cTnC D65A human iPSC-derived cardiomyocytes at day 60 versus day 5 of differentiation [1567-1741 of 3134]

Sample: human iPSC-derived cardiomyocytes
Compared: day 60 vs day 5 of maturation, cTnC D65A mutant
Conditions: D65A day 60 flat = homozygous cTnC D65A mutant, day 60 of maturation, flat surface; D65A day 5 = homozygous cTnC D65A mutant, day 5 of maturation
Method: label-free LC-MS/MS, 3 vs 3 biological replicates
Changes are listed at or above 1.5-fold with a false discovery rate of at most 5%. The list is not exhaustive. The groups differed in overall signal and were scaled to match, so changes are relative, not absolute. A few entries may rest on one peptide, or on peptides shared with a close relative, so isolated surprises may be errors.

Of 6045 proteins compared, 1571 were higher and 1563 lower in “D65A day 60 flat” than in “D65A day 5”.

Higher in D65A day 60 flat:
FAAH – Fatty-acid amide hydrolase 1; 4.9×
DPP9 – Dipeptidyl peptidase 9; 4.9×
BDH1 – D-beta-hydroxybutyrate dehydrogenase, mitochondrial; 4.9×
TRIM9 – E3 ubiquitin-protein ligase TRIM9; 4.9×
TRAPPC9 – Trafficking protein particle complex subunit 9; 4.9×
ARHGEF10 – Rho guanine nucleotide exchange factor 10; 4.9×
RANBP6 – Ran-binding protein 6; 4.9×
ITCH – E3 ubiquitin-protein ligase; 4.9×
ALDOC – Fructose-bisphosphate aldolase C; 4.8×
TIMM21 – Mitochondrial import inner membrane translocase subunit Tim21; 4.8×
CSRP2 – Cysteine and glycine-rich protein 2; 4.8×
RRAGA – Ras-related GTP-binding protein A; 4.8×
TNS3 – Tensin-3; 4.8×
AP5B1 – AP-5 complex subunit beta-1; 4.8×
FGGY – FGGY carbohydrate kinase domain-containing protein; 4.8×
HADHB – Trifunctional enzyme subunit beta, mitochondrial; 4.8×
H2AZ2 – Histone H2A.V; 4.8×
SSH1 – Protein phosphatase Slingshot homolog 1; 4.8×
YIF1A – Protein YIF1A; 4.8×
USP28 – Ubiquitin carboxyl-terminal hydrolase 28; 4.8×
TMEM205 – Transmembrane protein 205; 4.8×
TMED5 – Transmembrane emp24 domain-containing protein 5; 4.7×
RDH10 – Retinol dehydrogenase 10; 4.7×
COPS3 – COP9 signalosome complex subunit 3; 4.7×
EXTL3 – Exostosin-like 3; 4.7×
DECR1 – 2,4-dienoyl-CoA reductase [(3E)-enoyl-CoA-producing], mitochondrial; 4.7×
MYCBP2 – RCR-type E3 ubiquitin transferase; 4.7×
IDUA – Alpha-L-iduronidase; 4.7×
RAP1GDS1 – Rap1 GTPase-GDP dissociation stimulator 1; 4.7×
CD81 – Tetraspanin; 4.7×
CPPED1 – Serine/threonine-protein phosphatase CPPED1; 4.7×
PGAP1 – GPI inositol-deacylase; 4.7×
MICOS13 – MICOS complex subunit MIC13; 4.7×
NAV1 – Neuron navigator 1; 4.6×
SYPL1 – Synaptophysin-like protein 1; 4.6×
UBR4 – E3 ubiquitin-protein ligase UBR4; 4.6×
GCAT – 2-amino-3-ketobutyrate coenzyme A ligase, mitochondrial; 4.6×
SH2B1 – SH2B adapter protein 1; 4.6×
CHPF – Chondroitin sulfate synthase 2; 4.6×
TSG101 – Tumor susceptibility gene 101 protein; 4.6×
STX12 – Syntaxin-12; 4.6×
MROH1 – Maestro heat-like repeat-containing protein family member 1; 4.6×
SNX16 – Sorting nexin-16; 4.6×
COMT – Catechol O-methyltransferase; 4.6×
SPR – Sepiapterin reductase; 4.5×
CLPB – Mitochondrial disaggregase; 4.5×
TPPP – Tubulin polymerization-promoting protein; 4.5×
INPP1 – Inositol polyphosphate 1-phosphatase; 4.5×
L3HYPDH – Trans-3-hydroxy-L-proline dehydratase; 4.5×
TMX4 – Thioredoxin-related transmembrane protein 4; 4.5×
TEX2 – Testis-expressed protein 2; 4.5×
DNAI4 – Dynein axonemal intermediate chain 4; 4.5×
NDUFA11 – NADH dehydrogenase [ubiquinone] 1 alpha subcomplex subunit 11; 4.5×
GEMIN6 – Gem-associated protein 6; 4.5×
PDHB – Pyruvate dehydrogenase E1 component subunit beta, mitochondrial; 4.5×
VPS13C – Intermembrane lipid transfer protein VPS13C; 4.5×
MAPKBP1 – Mitogen-activated protein kinase-binding protein 1; 4.5×
SFXN4 – Sideroflexin-4; 4.5×
HYAL2 – Hyaluronidase-2; 4.5×
HDHD3 – Haloacid dehalogenase-like hydrolase domain-containing protein 3; 4.5×
BPNT1 – 3'(2'),5'-bisphosphate nucleotidase 1; 4.5×
FAHD1 – Oxaloacetate tautomerase FAHD1, mitochondrial; 4.5×
MDH1 – Malate dehydrogenase; 4.4×
SUCLG1 – Succinate--CoA ligase [ADP/GDP-forming] subunit alpha, mitochondrial; 4.4×
CPXM1 – Probable carboxypeptidase X1; 4.4×
BCS1L – Mitochondrial chaperone BCS1; 4.4×
LMF1 – Lipase maturation factor; 4.4×
PIGU – GPI-anchor transamidase component PIGU; 4.4×
FARP1 – FERM, ARHGEF and pleckstrin domain-containing protein 1; 4.4×
DDHD2 – Triacylglycerol hydrolase DDHD2; 4.4×
STARD4 – StAR-related lipid transfer protein 4; 4.4×
MGAT4B – Alpha-1,3-mannosyl-glycoprotein 4-beta-N-acetylglucosaminyltransferase B; 4.4×
NLRX1 – NLR family member X1; 4.4×
SH3BGRL – Adapter SH3BGRL; 4.4×
OGFOD2 – 2-oxoglutarate and iron-dependent oxygenase domain-containing protein 2; 4.3×
PKD1L2 – Polycystin-1-like protein 2; 4.3×
GPC1 – Glypican-1; 4.3×
ARHGAP1 – Rho GTPase-activating protein 1; 4.3×
COPS7A – COP9 signalosome complex subunit 7a; 4.3×
PDP1 – [Pyruvate dehydrogenase [acetyl-transferring]]-phosphatase 1, mitochondrial; 4.3×
FECH – Ferrochelatase, mitochondrial; 4.3×
RHOC – Rho-related GTP-binding protein RhoC; 4.3×
MRPS18A – 39S ribosomal protein S18a, mitochondrial; 4.3×
PANK4 – 4'-phosphopantetheine phosphatase; 4.3×
TMEM70 – Transmembrane protein 70, mitochondrial; 4.3×
USP40 – Ubiquitin carboxyl-terminal hydrolase 40; 4.3×
SCG2 – Manserin; 4.3×
COL4A6 – Collagen alpha-6(IV) chain; 4.3×

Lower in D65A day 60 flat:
DSN1 – Kinetochore-associated protein DSN1 homolog; 4.1×
FSCN1 – Fascin; 4.1×
PPM1G – Protein phosphatase 1G; 4.1×
RPL24 – Large ribosomal subunit protein eL24; 4×
SPC24 – Kinetochore protein Spc24; 4×
CHTF8 – Chromosome transmission fidelity protein 8 homolog; 4×
DDX55 – ATP-dependent RNA helicase DDX55; 4×
TOP2A – DNA topoisomerase 2-alpha; 4×
INTS6 – Integrator complex subunit 6; 4×
TCERG1 – Transcription elongation regulator 1; 4×
THG1L – Probable tRNA(His) guanylyltransferase; 4×
PSAT1 – Phosphoserine aminotransferase; 4×
LSM4 – U6 snRNA-associated Sm-like protein LSm4; 4×
UBTF – Nucleolar transcription factor 1; 4×
CSTF3 – Cleavage stimulation factor subunit 3; 4×
CTNNBL1 – Beta-catenin-like protein 1; 4×
MBTD1 – MBT domain-containing protein 1; 4×
RPS8 – Small ribosomal subunit protein eS8; 4×
EIF1B – Eukaryotic translation initiation factor 1b; 4×
NUDT1 – Oxidized purine nucleoside triphosphate hydrolase; 4×
KPNA2 – Importin subunit alpha-1; 3.9×
SMARCB1 – SWI/SNF-related matrix-associated actin-dependent regulator of chromatin subfamily B member 1; 3.9×
LUC7L3 – Luc7-like protein 3; 3.9×
RPL30 – 60S ribosomal protein L30; 3.9×
TAF2 – Transcription initiation factor TFIID subunit 2; 3.9×
CBFB – Core-binding factor subunit beta; 3.9×
SIX5 – Homeobox protein SIX5; 3.9×
NQO2 – Ribosyldihydronicotinamide dehydrogenase [quinone]; 3.9×
NDUFA3 – NADH dehydrogenase [ubiquinone] 1 alpha subcomplex subunit 3; 3.9×
MORF4L1 – Mortality factor 4-like protein 1; 3.9×
RPUSD2 – Pseudouridylate synthase RPUSD2; 3.9×
PSMG3 – Proteasome assembly chaperone 3; 3.9×
CYP1B1 – Cytochrome P450 1B1; 3.9×
WAC – WW domain-containing adapter protein with coiled-coil; 3.9×
CENPH – Centromere protein H; 3.9×
SPTLC1 – Serine palmitoyltransferase 1; 3.9×
RPL37A – Large ribosomal subunit protein eL43; 3.9×
TMA16 – Translation machinery-associated protein 16; 3.9×
LUC7L2 – Putative RNA-binding protein Luc7-like 2; 3.8×
CDK13 – Cyclin-dependent kinase 13; 3.8×
CBX1 – Chromobox protein homolog 1; 3.8×
RBM12 – RNA-binding protein 12; 3.8×
MSH2 – DNA mismatch repair protein Msh2; 3.8×
KAT7 – Histone acetyltransferase KAT7; 3.8×
G3BP1 – Ras GTPase-activating protein-binding protein 1; 3.8×
G6PD – Glucose-6-phosphate 1-dehydrogenase; 3.8×
RRP1B – Ribosomal RNA processing protein 1 homolog B; 3.8×
CCDC117 – Coiled-coil domain-containing protein 117; 3.8×
PSME3IP1 – PSME3-interacting protein; 3.8×
SEC24A – Protein transport protein Sec24A; 3.8×
NUCB1 – Nucleobindin-1; 3.8×
YLPM1 – YLP motif-containing protein 1; 3.8×
LPIN2 – Phosphatidate phosphatase LPIN2; 3.8×
SMARCD1 – SWI/SNF-related matrix-associated actin-dependent regulator of chromatin subfamily D member 1; 3.8×
HELZ2 – 3'-5' exoribonuclease HELZ2; 3.8×
SWAP70 – Switch-associated protein 70; 3.8×
PUF60 – 60 kDa poly(U)-binding-splicing factor; 3.8×
MORF4L2 – Mortality factor 4-like protein 2; 3.8×
GCLM – Glutamate--cysteine ligase regulatory subunit; 3.8×
GLA – Alpha-galactosidase; 3.8×
DDX54 – ATP-dependent RNA helicase DDX54; 3.8×
CDC37L1 – Hsp90 co-chaperone Cdc37-like 1; 3.8×
MRM3 – rRNA methyltransferase 3, mitochondrial; 3.8×
GALNT7 – N-acetylgalactosaminyltransferase 7; 3.8×
PUM2 – Pumilio homolog 2; 3.8×
LARP4 – La-related protein 4; 3.8×
MYB – Transcriptional activator Myb; 3.8×
UBA2 – SUMO-activating enzyme subunit 2; 3.8×
SF3A2 – Splicing factor 3A subunit 2; 3.8×
KDM5C – Lysine-specific demethylase 5C; 3.8×
TIA1 – Nucleolysin TIA-1 isoform p40; 3.8×
CSNK2A2 – Casein kinase II subunit alpha'; 3.7×
SETDB1 – Histone-lysine N-methyltransferase SETDB1; 3.7×
ANLN – Anillin; 3.7×
C2CD5 – C2 domain-containing protein 5; 3.7×
CHD4 – DNA helicase; 3.7×
YOD1 – Ubiquitin thioesterase OTU1; 3.7×
CTPS1 – CTP synthase 1; 3.7×
ISY1 – Pre-mRNA-splicing factor ISY1 homolog; 3.7×
PPIL3 – Peptidyl-prolyl cis-trans isomerase-like 3; 3.7×
ANKHD1 – Ankyrin repeat and KH domain-containing protein 1; 3.7×
DNAJC21 – DnaJ homolog subfamily C member 21; 3.7×
MTA3 – Metastasis-associated protein MTA3; 3.7×
FDX1 – Adrenodoxin, mitochondrial; 3.7×
BCCIP – BRCA2 and CDKN1A-interacting protein; 3.7×
PPP1R10 – Serine/threonine-protein phosphatase 1 regulatory subunit 10; 3.7×
NCAPD2 – Condensin complex subunit 1; 3.7×